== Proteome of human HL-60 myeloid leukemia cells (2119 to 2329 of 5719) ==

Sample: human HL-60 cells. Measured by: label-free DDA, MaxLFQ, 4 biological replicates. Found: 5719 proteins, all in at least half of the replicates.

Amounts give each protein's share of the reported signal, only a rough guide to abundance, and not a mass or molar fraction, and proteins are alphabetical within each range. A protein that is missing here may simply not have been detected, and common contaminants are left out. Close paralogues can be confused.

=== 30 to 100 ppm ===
{"gene_name": "AAMP", "protein_name": "Angio-associated migratory cell protein"}
{"gene_name": "AATF", "protein_name": "Protein AATF"}
{"gene_name": "ACSL5", "protein_name": "Long-chain-fatty-acid--CoA ligase 5"}
{"gene_name": "AFG2A", "protein_name": "ATPase family gene 2 protein homolog A"}
{"gene_name": "AKAP1", "protein_name": "A-kinase anchor protein 1, mitochondrial"}
{"gene_name": "ALDH3A2", "protein_name": "Aldehyde dehydrogenase family 3 member A2"}
{"gene_name": "ANKHD1", "protein_name": "Ankyrin repeat and KH domain-containing protein 1"}
{"gene_name": "AP2A2", "protein_name": "AP-2 complex subunit alpha-2"}
{"gene_name": "ARF5", "protein_name": "ADP-ribosylation factor 5"}
{"gene_name": "ARID2", "protein_name": "AT-rich interactive domain-containing protein 2"}
{"gene_name": "ATP6V0D1", "protein_name": "V-type proton ATPase subunit d 1"}
{"gene_name": "ATP6V1H", "protein_name": "V-type proton ATPase subunit H"}
{"gene_name": "BAX", "protein_name": "Apoptosis regulator BAX"}
{"gene_name": "BIRC6", "protein_name": "Dual E2 ubiquitin-conjugating enzyme/E3 ubiquitin-protein ligase BIRC6"}
{"gene_name": "BTAF1", "protein_name": "TATA-binding protein-associated factor 172"}
{"gene_name": "C9orf78", "protein_name": "Splicing factor C9orf78"}
{"gene_name": "CARM1", "protein_name": "Histone-arginine methyltransferase CARM1"}
{"gene_name": "CD47", "protein_name": "Leukocyte surface antigen CD47"}
{"gene_name": "CDC40", "protein_name": "Pre-mRNA-processing factor 17"}
{"gene_name": "CDC42BPA", "protein_name": "Serine/threonine-protein kinase MRCK alpha"}
{"gene_name": "CEP170", "protein_name": "Centrosomal protein of 170 kDa"}
{"gene_name": "CHAMP1", "protein_name": "Chromosome alignment-maintaining phosphoprotein 1"}
{"gene_name": "CLASP1", "protein_name": "CLIP-associating protein 1"}
{"gene_name": "CLEC11A", "protein_name": "C-type lectin domain family 11 member A"}
{"gene_name": "CLGN", "protein_name": "Calmegin"}
{"gene_name": "CLPTM1L", "protein_name": "Lipid scramblase CLPTM1L"}
{"gene_name": "CNOT9", "protein_name": "CCR4-NOT transcription complex subunit 9"}
{"gene_name": "COPS7B", "protein_name": "COP9 signalosome complex subunit 7b"}
{"gene_name": "COX15", "protein_name": "Heme A synthase COX15"}
{"gene_name": "CSRP1", "protein_name": "Cysteine and glycine-rich protein 1"}
{"gene_name": "CTBP2", "protein_name": "C-terminal-binding protein 2"}
{"gene_name": "CTR9", "protein_name": "RNA polymerase-associated protein CTR9 homolog"}
{"gene_name": "CZIB", "protein_name": "CXXC motif containing zinc binding protein"}
{"gene_name": "DCAF1", "protein_name": "DDB1- and CUL4-associated factor 1"}
{"gene_name": "DCAF7", "protein_name": "DDB1- and CUL4-associated factor 7"}
{"gene_name": "DCUN1D5", "protein_name": "DCN1-like protein 5"}
{"gene_name": "DDX41", "protein_name": "Probable ATP-dependent RNA helicase DDX41"}
{"gene_name": "DEF6", "protein_name": "Differentially expressed in FDCP 6 homolog"}
{"gene_name": "DENR", "protein_name": "Density-regulated protein"}
{"gene_name": "DFFA", "protein_name": "DNA fragmentation factor subunit alpha"}
{"gene_name": "DHX37", "protein_name": "Probable ATP-dependent RNA helicase DHX37"}
{"gene_name": "DHX38", "protein_name": "Pre-mRNA-splicing factor ATP-dependent RNA helicase PRP16"}
{"gene_name": "DNMBP", "protein_name": "Dynamin-binding protein"}
{"gene_name": "DNTTIP2", "protein_name": "Deoxynucleotidyltransferase terminal-interacting protein 2"}
{"gene_name": "DSTN", "protein_name": "Destrin"}
{"gene_name": "DYNLL1", "protein_name": "Dynein light chain 1, cytoplasmic"}
{"gene_name": "EEA1", "protein_name": "Early endosome antigen 1"}
{"gene_name": "EIF2B4", "protein_name": "Translation initiation factor eIF2B subunit delta"}
{"gene_name": "ELMOD2", "protein_name": "ELMO domain-containing protein 2"}
{"gene_name": "ELOA", "protein_name": "Elongin-A"}
{"gene_name": "ELP2", "protein_name": "Elongator complex protein 2"}
{"gene_name": "ELP3", "protein_name": "Elongator complex protein 3"}
{"gene_name": "EMC8", "protein_name": "ER membrane protein complex subunit 8"}
{"gene_name": "EXOC7", "protein_name": "Exocyst complex component 7"}
{"gene_name": "EXOSC4", "protein_name": "Exosome complex component RRP41"}
{"gene_name": "FAM162A", "protein_name": "Protein FAM162A"}
{"gene_name": "FHL1", "protein_name": "Four and a half LIM domains protein 1"}
{"gene_name": "FNBP1", "protein_name": "Formin-binding protein 1"}
{"gene_name": "FOXK1", "protein_name": "Forkhead box protein K1"}
{"gene_name": "FRG1", "protein_name": "Protein FRG1"}
{"gene_name": "FRYL", "protein_name": "Protein furry homolog-like"}
{"gene_name": "GADD45GIP1", "protein_name": "Large ribosomal subunit protein mL64"}
{"gene_name": "GAK", "protein_name": "Cyclin-G-associated kinase"}
{"gene_name": "GATAD2A", "protein_name": "Transcriptional repressor p66-alpha"}
{"gene_name": "GCA", "protein_name": "Grancalcin"}
{"gene_name": "GCLM", "protein_name": "Glutamate--cysteine ligase regulatory subunit"}
{"gene_name": "GLMN", "protein_name": "Glomulin"}
{"gene_name": "GNPDA1", "protein_name": "Glucosamine-6-phosphate deaminase 1"}
{"gene_name": "GOLGA2", "protein_name": "Golgin subfamily A member 2"}
{"gene_name": "GOPC", "protein_name": "Golgi-associated PDZ and coiled-coil motif-containing protein"}
{"gene_name": "GRAMD4", "protein_name": "GRAM domain-containing protein 4"}
{"gene_name": "H1-10", "protein_name": "Histone H1.10"}
{"gene_name": "HIGD2A", "protein_name": "HIG1 domain family member 2A, mitochondrial"}
{"gene_name": "HSPBP1", "protein_name": "Hsp70-binding protein 1"}
{"gene_name": "HYPK", "protein_name": "Huntingtin-interacting protein K"}
{"gene_name": "IGFBP2", "protein_name": "Insulin-like growth factor-binding protein 2"}
{"gene_name": "IKBKB", "protein_name": "Inhibitor of nuclear factor kappa-B kinase subunit beta"}
{"gene_name": "INTS13", "protein_name": "Integrator complex subunit 13"}
{"gene_name": "INTS4", "protein_name": "Integrator complex subunit 4"}
{"gene_name": "INTS5", "protein_name": "Integrator complex subunit 5"}
{"gene_name": "JPT2", "protein_name": "Jupiter microtubule associated homolog 2"}
{"gene_name": "KNTC1", "protein_name": "Kinetochore-associated protein 1"}
{"gene_name": "KYAT3", "protein_name": "Kynurenine--oxoglutarate transaminase 3"}
{"gene_name": "L2HGDH", "protein_name": "L-2-hydroxyglutarate dehydrogenase, mitochondrial"}
{"gene_name": "LARP7", "protein_name": "La-related protein 7"}
{"gene_name": "LNPEP", "protein_name": "Leucyl-cystinyl aminopeptidase"}
{"gene_name": "LSG1", "protein_name": "Large subunit GTPase 1 homolog"}
{"gene_name": "LSM4", "protein_name": "U6 snRNA-associated Sm-like protein LSm4"}
{"gene_name": "LSM8", "protein_name": "U6 snRNA-associated Sm-like protein LSm8"}
{"gene_name": "MAGED2", "protein_name": "Melanoma-associated antigen D2"}
{"gene_name": "MAP1S", "protein_name": "Microtubule-associated protein 1S"}
{"gene_name": "MAPKAPK2", "protein_name": "MAP kinase-activated protein kinase 2"}
{"gene_name": "MARS2", "protein_name": "Methionine--tRNA ligase, mitochondrial"}
{"gene_name": "MBD3", "protein_name": "Methyl-CpG-binding domain protein 3"}
{"gene_name": "MCTS1", "protein_name": "Malignant T-cell-amplified sequence 1"}
{"gene_name": "MEPCE", "protein_name": "7SK snRNA methylphosphate capping enzyme"}
{"gene_name": "MGAT2", "protein_name": "Alpha-1,6-mannosyl-glycoprotein 2-beta-N-acetylglucosaminyltransferase"}
{"gene_name": "MMUT", "protein_name": "Methylmalonyl-CoA mutase, mitochondrial"}
{"gene_name": "MORF4L1", "protein_name": "Mortality factor 4-like protein 1"}
{"gene_name": "MRPL10", "protein_name": "Large ribosomal subunit protein uL10m"}
{"gene_name": "MRPL18", "protein_name": "Large ribosomal subunit protein uL18m"}
{"gene_name": "MRPL20", "protein_name": "Large ribosomal subunit protein bL20m"}
{"gene_name": "MRPL27", "protein_name": "Large ribosomal subunit protein bL27m"}
{"gene_name": "MRPL48", "protein_name": "Large ribosomal subunit protein mL48"}
{"gene_name": "MRPS24", "protein_name": "Small ribosomal subunit protein uS3m"}
{"gene_name": "MRPS28", "protein_name": "Small ribosomal subunit protein bS1m"}
{"gene_name": "MRPS6", "protein_name": "Small ribosomal subunit protein bS6m"}
{"gene_name": "MT-CO1", "protein_name": "Cytochrome c oxidase subunit 1"}
{"gene_name": "NBAS", "protein_name": "NBAS subunit of NRZ tethering complex"}
{"gene_name": "NDUFA12", "protein_name": "NADH dehydrogenase [ubiquinone] 1 alpha subcomplex subunit 12"}
{"gene_name": "NDUFAF7", "protein_name": "Protein arginine methyltransferase NDUFAF7, mitochondrial"}
{"gene_name": "NDUFB1", "protein_name": "NADH dehydrogenase [ubiquinone] 1 beta subcomplex subunit 1"}
{"gene_name": "NDUFB4", "protein_name": "NADH dehydrogenase [ubiquinone] 1 beta subcomplex subunit 4"}
{"gene_name": "NOL11", "protein_name": "Nucleolar protein 11"}
{"gene_name": "NOP16", "protein_name": "Nucleolar protein 16"}
{"gene_name": "NOP9", "protein_name": "Nucleolar protein 9"}
{"gene_name": "NOSIP", "protein_name": "Nitric oxide synthase-interacting protein"}
{"gene_name": "NSUN5", "protein_name": "28S rRNA (cytosine-C(5))-methyltransferase"}
{"gene_name": "NUDCD2", "protein_name": "NudC domain-containing protein 2"}
{"gene_name": "NUP37", "protein_name": "Nucleoporin Nup37"}
{"gene_name": "OARD1", "protein_name": "ADP-ribose glycohydrolase OARD1"}
{"gene_name": "OSGEP", "protein_name": "tRNA N6-adenosine threonylcarbamoyltransferase"}
{"gene_name": "OSTF1", "protein_name": "Osteoclast-stimulating factor 1"}
{"gene_name": "PAFAH1B1", "protein_name": "Platelet-activating factor acetylhydrolase IB subunit beta"}
{"gene_name": "PAK1IP1", "protein_name": "p21-activated protein kinase-interacting protein 1"}
{"gene_name": "PAPOLA", "protein_name": "Poly(A) polymerase alpha"}
{"gene_name": "PCYT2", "protein_name": "Ethanolamine-phosphate cytidylyltransferase"}
{"gene_name": "PHPT1", "protein_name": "14 kDa phosphohistidine phosphatase"}
{"gene_name": "PIGK", "protein_name": "GPI-anchor transamidase"}
{"gene_name": "PIN1", "protein_name": "Peptidyl-prolyl cis-trans isomerase NIMA-interacting 1"}
{"gene_name": "PLXNB2", "protein_name": "Plexin-B2"}
{"gene_name": "PMM2", "protein_name": "Phosphomannomutase 2"}
{"gene_name": "PNPO", "protein_name": "Pyridoxine-5'-phosphate oxidase"}
{"gene_name": "PPAN", "protein_name": "Suppressor of SWI4 1 homolog"}
{"gene_name": "PPIP5K2", "protein_name": "Inositol hexakisphosphate and diphosphoinositol-pentakisphosphate kinase 2"}
{"gene_name": "PPP2R1B", "protein_name": "Serine/threonine-protein phosphatase 2A 65 kDa regulatory subunit A beta isoform"}
{"gene_name": "PRKACB", "protein_name": "cAMP-dependent protein kinase catalytic subunit beta"}
{"gene_name": "PRKCA", "protein_name": "Protein kinase C alpha type"}
{"gene_name": "PSME4", "protein_name": "Proteasome activator complex subunit 4"}
{"gene_name": "PTCD1", "protein_name": "Pentatricopeptide repeat-containing protein 1, mitochondrial"}
{"gene_name": "PTGR3", "protein_name": "Prostaglandin reductase 3"}
{"gene_name": "PTPA", "protein_name": "Serine/threonine-protein phosphatase 2A activator"}
{"gene_name": "PTRH2", "protein_name": "Peptidyl-tRNA hydrolase 2, mitochondrial"}
{"gene_name": "PTRHD1", "protein_name": "Putative peptidyl-tRNA hydrolase PTRHD1"}
{"gene_name": "PUM1", "protein_name": "Pumilio homolog 1"}
{"gene_name": "QKI", "protein_name": "KH domain-containing RNA-binding protein QKI"}
{"gene_name": "RALA", "protein_name": "Ras-related protein Ral-A"}
{"gene_name": "RAP2B", "protein_name": "Ras-related protein Rap-2b"}
{"gene_name": "RBBP6", "protein_name": "E3 ubiquitin-protein ligase RBBP6"}
{"gene_name": "RCOR1", "protein_name": "REST corepressor 1"}
{"gene_name": "RFT1", "protein_name": "Man(5)GlcNAc(2)-PP-dolichol translocation protein RFT1"}
{"gene_name": "RHEB", "protein_name": "GTP-binding protein Rheb"}
{"gene_name": "RHOT1", "protein_name": "Mitochondrial Rho GTPase 1"}
{"gene_name": "RPAP3", "protein_name": "RNA polymerase II-associated protein 3"}
{"gene_name": "RPRD1B", "protein_name": "Regulation of nuclear pre-mRNA domain-containing protein 1B"}
{"gene_name": "RPS6KA3", "protein_name": "Ribosomal protein S6 kinase alpha-3"}
{"gene_name": "RRP7A", "protein_name": "Ribosomal RNA-processing protein 7 homolog A"}
{"gene_name": "SACS", "protein_name": "Sacsin"}
{"gene_name": "SBDS", "protein_name": "Ribosome maturation protein SBDS"}
{"gene_name": "SCAMP2", "protein_name": "Secretory carrier-associated membrane protein 2"}
{"gene_name": "SCD", "protein_name": "Stearoyl-CoA desaturase"}
{"gene_name": "SCO2", "protein_name": "Protein SCO2 homolog, mitochondrial"}
{"gene_name": "SEC24D", "protein_name": "Protein transport protein Sec24D"}
{"gene_name": "SEPTIN11", "protein_name": "Septin-11"}
{"gene_name": "SIGMAR1", "protein_name": "Sigma non-opioid intracellular receptor 1"}
{"gene_name": "SKIC3", "protein_name": "Superkiller complex protein 3"}
{"gene_name": "SLC25A11", "protein_name": "Mitochondrial 2-oxoglutarate/malate carrier protein"}
{"gene_name": "SLC25A19", "protein_name": "Mitochondrial thiamine pyrophosphate carrier"}
{"gene_name": "SLC25A22", "protein_name": "Mitochondrial glutamate carrier 1"}
{"gene_name": "SLC2A1", "protein_name": "Solute carrier family 2, facilitated glucose transporter member 1"}
{"gene_name": "SLC38A10", "protein_name": "Solute carrier family 38 member 10"}
{"gene_name": "SLC43A3", "protein_name": "Equilibrative nucleobase transporter 1"}
{"gene_name": "SLC7A1", "protein_name": "High affinity cationic amino acid transporter 1"}
{"gene_name": "SNW1", "protein_name": "SNW domain-containing protein 1"}
{"gene_name": "SNX27", "protein_name": "Sorting nexin-27"}
{"gene_name": "SPAG9", "protein_name": "C-Jun-amino-terminal kinase-interacting protein 4"}
{"gene_name": "SPCS1", "protein_name": "Signal peptidase complex subunit 1"}
{"gene_name": "SPG21", "protein_name": "Maspardin"}
{"gene_name": "STRBP", "protein_name": "Spermatid perinuclear RNA-binding protein"}
{"gene_name": "STX7", "protein_name": "Syntaxin-7"}
{"gene_name": "TARBP1", "protein_name": "tRNA (guanosine(18)-2'-O)-methyltransferase TARBP1"}
{"gene_name": "TCIRG1", "protein_name": "V-type proton ATPase 116 kDa subunit a 3"}
{"gene_name": "TELO2", "protein_name": "Telomere length regulation protein TEL2 homolog"}
{"gene_name": "THOC6", "protein_name": "THO complex subunit 6"}
{"gene_name": "TMA16", "protein_name": "Translation machinery-associated protein 16"}
{"gene_name": "TMEM165", "protein_name": "Putative divalent cation/proton antiporter TMEM165"}
{"gene_name": "TNFAIP8", "protein_name": "Tumor necrosis factor alpha-induced protein 8"}
{"gene_name": "TOR1A", "protein_name": "Torsin-1A"}
{"gene_name": "TP53RK", "protein_name": "EKC/KEOPS complex subunit TP53RK"}
{"gene_name": "TPM4", "protein_name": "Tropomyosin alpha-4 chain"}
{"gene_name": "TRAM1", "protein_name": "Translocating chain-associated membrane protein 1"}
{"gene_name": "TRAPPC3", "protein_name": "Trafficking protein particle complex subunit 3"}
{"gene_name": "TRAPPC8", "protein_name": "Trafficking protein particle complex subunit 8"}
{"gene_name": "TRMT6", "protein_name": "tRNA (adenine(58)-N(1))-methyltransferase non-catalytic subunit TRM6"}
{"gene_name": "TUBA1C", "protein_name": "Tubulin alpha-1C chain"}
{"gene_name": "TXN2", "protein_name": "Thioredoxin, mitochondrial"}
{"gene_name": "TXNDC9", "protein_name": "Thioredoxin domain-containing protein 9"}
{"gene_name": "TXNRD2", "protein_name": "Thioredoxin reductase 2, mitochondrial"}
{"gene_name": "UBE4A", "protein_name": "Ubiquitin conjugation factor E4 A"}
{"gene_name": "UGDH", "protein_name": "UDP-glucose 6-dehydrogenase"}
{"gene_name": "USP15", "protein_name": "Ubiquitin carboxyl-terminal hydrolase 15"}
{"gene_name": "VIRMA", "protein_name": "Protein virilizer homolog"}
{"gene_name": "VKORC1", "protein_name": "Vitamin K epoxide reductase complex subunit 1"}
{"gene_name": "VKORC1L1", "protein_name": "Vitamin K epoxide reductase complex subunit 1-like protein 1"}
{"gene_name": "VPS13C", "protein_name": "Intermembrane lipid transfer protein VPS13C"}
{"gene_name": "VPS26B", "protein_name": "Vacuolar protein sorting-associated protein 26B"}
{"gene_name": "VPS4A", "protein_name": "Vacuolar protein sorting-associated protein 4A"}
{"gene_name": "WAS", "protein_name": "Actin nucleation-promoting factor WAS"}
{"gene_name": "WASHC5", "protein_name": "WASH complex subunit 5"}
{"gene_name": "YME1L1", "protein_name": "ATP-dependent zinc metalloprotease YME1L1"}
{"gene_name": "ZNF598", "protein_name": "E3 ubiquitin-protein ligase ZNF598"}